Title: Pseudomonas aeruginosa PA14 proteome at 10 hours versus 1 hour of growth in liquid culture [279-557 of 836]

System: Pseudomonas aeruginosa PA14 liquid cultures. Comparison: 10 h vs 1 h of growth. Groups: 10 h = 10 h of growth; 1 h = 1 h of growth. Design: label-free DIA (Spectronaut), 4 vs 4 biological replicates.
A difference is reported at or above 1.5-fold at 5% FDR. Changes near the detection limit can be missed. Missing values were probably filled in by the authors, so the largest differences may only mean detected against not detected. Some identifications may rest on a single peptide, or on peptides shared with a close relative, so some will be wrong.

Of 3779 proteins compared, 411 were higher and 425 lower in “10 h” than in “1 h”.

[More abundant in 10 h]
PA14_65470 (HDOD domain-containing protein): 2.2x; PA14_05970 (Retropepsin-like aspartic endopeptidase domain-containing protein): 2.2x; PA14_52130 (Chain-length determining protein): 2.2x; PA14_33040: 2.2x; PA14_10700 (histidine kinase): 2.2x; PA14_03700: 2.2x; PA14_52380 (Cytochrome b561): 2.2x; PA14_51090 (Probable short-chain dehydrogenase): 2.2x; PA14_67840 (Putative ABC-type amino acid transporter): 2.1x; PA14_19360 (Putative acetyltransferase, GNAT family): 2.1x; PA14_31510 (Putative short-chain dehydrogenase): 2.1x; PA14_38460: 2.1x; PA14_19700 (Putative class II aldolase/adducin domain protein): 2.1x; dppA3 (Di/tripeptide-binding protein 3): 2.1x; PA14_48610 (asparagine synthase (glutamine-hydrolyzing)): 2.1x; PA14_09400: 2.1x; PA14_66630: 2.1x; PA14_47120 (Carboxypeptidase regulatory-like domain-containing protein): 2.1x; PA14_58840 (DUF1780 domain-containing protein): 2.1x; PA14_20760: 2.1x; PA14_04070 (DUF523 domain-containing protein): 2.1x; PA14_39390 (Ribosomal protein S6 modification enzyme): 2.1x; PA14_23980: 2.1x.
PA14_36420 (histidine kinase): 2.1x; PA14_07650: 2.1x; PA14_72380: 2.1x; PA14_34500 (Putative ATP-binding component of ABC transporter): 2.1x; PA14_14270 (Putative hydrolase, isochorismatase family): 2x; PA14_09340: 2x; PA14_65030 (Putative metalloendopeptidase-related membrane protein): 2x; PA14_57110 (Small-conductance mechanosensitive channel): 2x; PA14_34820 (Putative regulatory protein): 2x; PA14_13190 (PIN domain-containing protein): 2x; PA14_01970 (Putative RND efflux transporter): 2x; PA14_21000 (Phthiocerol/phthiodiolone dimycocerosyl transferase): 2x; PA14_19860 (Protein SirB1 N-terminal domain-containing protein): 2x; PA14_57490 (UPF0102 protein PA14_57490): 2x; dppA2 (Di/tripeptide-binding protein 2): 2x; mraY (Phospho-N-acetylmuramoyl-pentapeptide-transferase): 2x; PA14_06970 (Putative transcriptional regulator, Cro/CI family): 2x; PA14_19490: 2x; PA14_49870: 2x; PA14_04510 (G domain-containing protein): 2x; PA14_41170: 2x; PA14_16630 (Putative outer membrane protein, OmpA): 2x; PA14_03950: 2x.
PA14_19430 (acetyl-CoA C-acyltransferase): 2x; PA14_48660 (Putative membrane protein): 2x; PA14_73140 (Putative cyclopropan-fatty-acyl-phospholipid synthase): 2x; PA14_63250: 2x; PA14_36710: 2x; PA14_38480: 1.9x; hutU (Urocanate hydratase): 1.9x; PA14_13150 (Putative transcriptional regulator): 1.9x; PA14_09320: 1.9x; PA14_09550 (Putative 3-carboxymuconate cyclase): 1.9x; PA14_33450: 1.9x; PA14_64490 (Rho termination factor-like N-terminal domain-containing protein): 1.9x; PA14_19410 (Polyphosphate kinase-2-related domain-containing protein): 1.9x; ackA (Acetate kinase): 1.9x; PA14_00110: 1.9x; PA14_00980 (FHA domain-containing protein): 1.9x; PA14_43520 (DUF4892 domain-containing protein): 1.9x; PA14_55890: 1.9x; PA14_20960 (Putativ isomerase): 1.9x; PA14_39280: 1.9x; PA14_02260: 1.9x; PA14_24980 (MOSC domain-containing protein): 1.9x; PA14_59830 (DNA 3'-5' helicase): 1.9x.
PA14_55810 (Putative two-component response regulator): 1.9x; PA14_46970: 1.9x; PA14_06170: 1.9x; PA14_49540 (ATP-grasp domain-containing protein): 1.9x; pchD (Pyochelin synthase PchD): 1.9x; PA14_67420: 1.9x; PA14_29020: 1.9x; PA14_34880 (Putative transcriptional regulator, GntR family): 1.9x; PA14_23990: 1.8x; PA14_60700: 1.8x; PA14_05850 (HTH-type transcriptional regulator TrpI): 1.8x; PA14_49170: 1.8x; PA14_24080: 1.8x; PA14_36590: 1.8x; PA14_32950 (Amidohydrolase 3 domain-containing protein): 1.8x; PA14_63280 (Putative transcriptional regulator): 1.8x; PA14_14170 (Putative glutathione S-transferase): 1.8x; PA14_51340: 1.8x; lasA (Protease LasA): 1.8x; PA14_67270: 1.8x; PA14_58380 (Putative transcriptional regulator): 1.8x; PA14_58300 (Putative DNA-binding response regulator): 1.8x; PA14_35520: 1.8x.
PA14_18120: 1.8x; PA14_44360: 1.8x; PA14_45110: 1.8x; PA14_13350 (Immunity protein 52 domain-containing protein): 1.8x; PA14_06010 (DUF2780 domain-containing protein): 1.8x; PA14_00210 (Putative lysin domain): 1.8x; PA14_43610 (Putative AMP-binding protein): 1.8x; PA14_40240 (Putative ATP-binding/permease fusion ABC transporter): 1.8x; PA14_67410 (HutD family protein): 1.8x; PA14_45430 (Putative short-chain dehydrogenase): 1.8x; PA14_05820 (Putative acyl-CoA transferase): 1.8x; PA14_58880 (Putative ATPase): 1.8x; PA14_50270: 1.8x; PA14_04650: 1.8x; PA14_57080 (Putative methyltransferase): 1.8x; PA14_72390: 1.8x; PA14_16030 (Putative sodium/hydrogen exchanger): 1.8x; PA14_71990: 1.8x; PA14_26280 (Putative chemotaxis transducer): 1.8x; PA14_01760: 1.8x; PA14_14100: 1.8x; PA14_06980 (Putative dehydrogenase): 1.8x; PA14_30820 (Putative methyl-accepting chemotaxis transducer): 1.8x.
PA14_38630: 1.8x; PA14_36000: 1.8x; PA14_22980: 1.8x; PA14_58540: 1.8x; PA14_36820 (Stress-induced protein): 1.8x; PA14_43540 (Putative hydrolase): 1.8x; PA14_53040 (C-type lysozyme inhibitor domain-containing protein): 1.8x; PA14_52990: 1.8x; PA14_19350 (Putative peptidase or cellulase): 1.7x; PA14_69260: 1.7x; PA14_44430 (FixH family protein): 1.7x; PA14_31500 (Putative acyl-coenzyme A synthetases/AMP-(Fatty) acid ligases): 1.7x; PA14_38690: 1.7x; PA14_36840: 1.7x; PA14_14080: 1.7x; PA14_24100: 1.7x; PA14_03265 (DUF4194 domain-containing protein): 1.7x; PA14_69990: 1.7x; PA14_37780 (DUF218 domain-containing protein): 1.7x; PA14_69640: 1.7x; PA14_45480 (DUF2802 domain-containing protein): 1.7x; PA14_01730 (ADP/GDP-polyphosphate phosphotransferase): 1.7x; PA14_22080 (Possible resolvase): 1.7x.
PA14_06130 (Virginiamycin B lyase): 1.7x.

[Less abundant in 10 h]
ubiA (4-hydroxybenzoate octaprenyltransferase): 2.3x; PA14_28400: 2.3x; rpsJ (Small ribosomal subunit protein uS10): 2.3x; PA14_61170 (Putative transmembrane protein): 2.3x; PA14_24665 (THUMP domain-containing protein): 2.3x; rpsL (Small ribosomal subunit protein uS12): 2.3x; PA14_62690 (Osmotically-inducible protein Y): 2.3x; PA14_72920 (Knr4/Smi1-like domain-containing protein): 2.3x; PA14_43910 (DUF599 family protein): 2.3x; PA14_19590: 2.3x; rpsP (Small ribosomal subunit protein bS16): 2.3x; PA14_50700: 2.3x; PA14_17930: 2.3x; PA14_25490 (Putative tolQ-type transport protein): 2.3x; PA14_47190: 2.2x; PA14_07210 (C-type lysozyme inhibitor domain-containing protein): 2.2x; PA14_14680: 2.2x; PA14_08540 (Putative metallopeptidase): 2.2x; PA14_39130: 2.2x.
bioB (Biotin synthase): 2.2x; PA14_52490 (Phage neck terminator protein gp12-like domain-containing protein): 2.2x; PA14_67900 (DUF2164 domain-containing protein): 2.2x; PA14_12990 (Probable choline transporter): 2.2x; PA14_08820: 2.2x; PA14_23360: 2.2x; rplJ (Large ribosomal subunit protein uL10): 2.2x; rplM (Large ribosomal subunit protein uL13): 2.2x; PA14_24700 (DUF469 domain-containing protein): 2.2x; PA14_61770: 2.2x; PA14_51880: 2.2x; ttcA (tRNA-cytidine(32) 2-sulfurtransferase): 2.2x; PA14_69200: 2.2x; PA14_23290: 2.2x; PA14_08710: 2.1x; PA14_61040: 2.1x; PA14_69130: 2.1x; PA14_22620: 2.1x; PA14_23330: 2.1x.
PA14_57900 (3-deoxy-D-manno-octulosonate 8-phosphate phosphatase KdsC): 2.1x; PA14_16710: 2.1x; PA14_07730: 2.1x; PA14_61640: 2.1x; PA14_67650 (DUF4124 domain-containing protein): 2.1x; PA14_11690: 2.1x; frr (Ribosome-recycling factor): 2.1x; PA14_61820: 2.1x; fabA (3-hydroxydecanoyl-[acyl-carrier-protein] dehydratase): 2.1x; pth (Peptidyl-tRNA hydrolase): 2.1x; rpoB (DNA-directed RNA polymerase subunit beta): 2.1x; PA14_64090: 2.1x; PA14_30110: 2.1x; PA14_04700 (Sel1 repeat family protein): 2.1x; PA14_19470: 2.1x; rplV (Large ribosomal subunit protein uL22): 2.1x; PA14_28660: 2.1x; PA14_04610: 2.1x; PA14_13830: 2x.
PA14_65160 (Putative membrane protein): 2x; PA14_52770: 2x; PA14_15840 (L,D-TPase catalytic domain-containing protein): 2x; PA14_58060: 2x; PA14_72750 (Putative hydrolase): 2x; PA14_55770: 2x; pnp (Polyribonucleotide nucleotidyltransferase): 2x; fabZ (3-hydroxyacyl-[acyl-carrier-protein] dehydratase FabZ): 2x; PA14_46020 (tRNA-uridine aminocarboxypropyltransferase): 2x; PA14_43710 (Putative methyl-accepting chemotaxis transducer): 2x; PA14_01150 (DUF1795 domain-containing protein): 2x; PA14_61430 (Aminopeptidase): 2x; atpF (ATP synthase subunit b): 2x; PA14_25560: 2x; lldD (L-lactate dehydrogenase): 2x; PA14_23430 (Putative heparinase): 2x; PA14_06580 (Pyrroloquinoline quinone biosynthesis protein PqqE): 2x; PA14_25660: 2x; PA14_62910: 2x.
PA14_68560: 2x; hslU (ATP-dependent protease ATPase subunit HslU): 2x; PA14_25650: 2x; dapB (4-hydroxy-tetrahydrodipicolinate reductase): 2x; ndk (Nucleoside diphosphate kinase): 2x; rplX (Large ribosomal subunit protein uL24): 2x; PA14_09870 (Methyltransferase domain-containing protein): 2x; PA14_51840 (Probable cold-shock protein): 2x; PA14_30100 (JmjC domain-containing protein): 2x; PA14_61460: 1.9x; PA14_41590: 1.9x; PA14_61130 (Putative cytochrome c): 1.9x; PA14_18650: 1.9x; lepA (Elongation factor 4): 1.9x; PA14_07040: 1.9x; PA14_69010 (UPF0149 protein PA14_69010): 1.9x; pyrE (Orotate phosphoribosyltransferase): 1.9x; PA14_05560: 1.9x; PA14_25140 (Uncharacterized protein): 1.9x.
PA14_64610 (Putative fatty acid desaturase): 1.9x; PA14_70920 (Putative major facilitator family transporter): 1.9x; PA14_22740 (Putative periplasmic inhibitor/zinc-resistance associated protein): 1.9x; PA14_67750: 1.9x; pyrF (Orotidine 5'-phosphate decarboxylase): 1.9x; PA14_69190: 1.9x; PA14_26090 (Putative hydrolase): 1.9x; PA14_49040 (J domain-containing protein): 1.9x; PA14_11100: 1.9x; rpsS (Small ribosomal subunit protein uS19): 1.9x; PA14_60210: 1.9x; betA (Oxygen-dependent choline dehydrogenase): 1.9x; PA14_44650 (Uncharacterized protein): 1.9x; PA14_51710: 1.8x; PA14_12850 (Probable acetyltransferase): 1.8x; PA14_08470 (Protoporphyrinogen IX oxidase): 1.8x; rnc (Ribonuclease 3): 1.8x; rpoC (DNA-directed RNA polymerase subunit beta'): 1.8x; PA14_07790 (Putative nucleotidyltransferase): 1.8x.
PA14_58150: 1.8x; PA14_62810: 1.8x; nuoK (NADH-quinone oxidoreductase subunit K): 1.8x; PA14_28710: 1.8x; PA14_50810 (Probable outer membrane protein): 1.8x; PA14_44130 (Putative exonuclease): 1.8x; PA14_00560: 1.8x; PA14_53020: 1.8x; arnA (Bifunctional polymyxin resistance protein ArnA): 1.8x; PA14_49930 (S1 motif domain-containing protein): 1.8x; PA14_17730 (Putative carbon-nitrogen hydrolase family protein): 1.8x; PA14_00900 (Type VI secretion system-associated protein TagF): 1.8x; PA14_49470: 1.8x; PA14_33840 (Putative transcriptional regulator): 1.8x; thrS (Threonine--tRNA ligase): 1.8x; PA14_60500: 1.8x; PA14_58130: 1.8x; PA14_12360 (DUF1820 family protein): 1.8x; atpC (ATP synthase epsilon chain): 1.8x.
PA14_28040 (Transmembrane protein): 1.8x; PA14_04550: 1.8x; PA14_62930: 1.8x; PA14_51980 (Arsenate reductase): 1.8x; PA14_64220: 1.8x; PA14_11140 (Putative nonribosomal peptide synthetase): 1.8x; infB (Translation initiation factor IF-2): 1.8x.